## PC 30:4

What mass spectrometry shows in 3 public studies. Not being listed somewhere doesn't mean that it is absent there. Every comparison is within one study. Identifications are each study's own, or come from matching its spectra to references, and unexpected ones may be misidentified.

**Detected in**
* blood plasma (Homo sapiens)  1 study
* kidney (Mus musculus)  1 study
* blood plasma (Rattus norvegicus)  1 study
* supraspinatus muscle (Rattus norvegicus)  1 study